Lipids detected in negative-ion mode in fasting blood plasma from men before overfeeding

Fasting plasma was taken from adult men at baseline, before two weeks of a diet that supplied about 2000 kcal a day more than their estimated energy needs. Lipids were measured by reversed-phase liquid chromatography with negative-ion electrospray mass spectrometry. This mode suits free fatty acids, phosphatidylethanolamines, plasmalogens and phosphatidylinositols, and it detects phosphatidylcholines as acetate adducts.

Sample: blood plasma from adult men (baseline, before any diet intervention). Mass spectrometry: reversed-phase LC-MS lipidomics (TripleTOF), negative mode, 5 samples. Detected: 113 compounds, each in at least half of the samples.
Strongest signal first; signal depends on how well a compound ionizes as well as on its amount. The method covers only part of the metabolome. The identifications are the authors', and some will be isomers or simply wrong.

PC 34:2
Arachidonic acid
PC 36:2
PE P-38:4
PC 36:3
PC 34:1
PC 36:4
PE P-38:5
FA 22:0
PC 38:4
PC 38:6
FA 20:1
PE P-36:4
FA 20:2
PC 36:1
PC 38:3
PE 38:4
PE P-36:3
PC 38:5
PE P-38:6
PE 36:2
FA 24:0
LPE 18:2
PC 34:3
PE P-36:2
FA 24:1
PE P-40:4
PI 38:4
PC 36:5
PE P-40:6
PE P-38:3
PE P-34:2
PE 36:4
PE 38:5
LPE 20:4
PE P-40:5
FA 22:1
PE 34:2
PE 36:3
PE 38:6
PC 32:0
PC 32:1
PC 32:2
PE P-38:2
LPE 18:0
LPE 18:1
PC 40:6
PC 35:2
PE P-36:1
PE 40:6
PC 38:2
LPE 22:6
PI 36:2
PI 38:3
FA 24:2
PI 37:4
PE P-34:1
PC 37:4
LPE 16:0
FA 22:3
PE 40:5
PC 40:4
PE 38:3
PE 36:1
PE 34:1
PC 38:7
PC 35:1
CL 74:1
PC 35:4
PC 40:8
PC 34:4
CL 74:7
PE P-38:1
PE P-36:5
FA 22:2
PC 30:0
PC 40:7
PI 34:2
PC 33:1
PI 38:5
PG 36:0
PE 40:7
PI 36:4
PE P-42:5
LPE 22:5
PC 37:3
PC 36:6
PC 37:2
LPE 20:3
PE 36:0
CL 70:5
PE 34:3
PC 37:5
PC 39:4
PE P-34:0
PI 34:1
PC 30:1
PE P-34:3
PC 42:4
PC 39:6
PE 36:5
PC 33:0
FA 24:3
PC 28:0
PE 37:4
LPE 22:4
PE 35:2
PG 36:2
PC 42:5
PE 32:1  detected in 4 of 5
LPE 20:5
PE 40:8
PI 38:6

PC 34:2 and free arachidonic acid give the strongest signals. Arachidonate-containing ethanolamine plasmalogens (PE P-38:4, PE P-38:5) are prominent, as is usual for plasma. Ionization differs between lipid classes, so ranks across classes do not reflect molar amounts.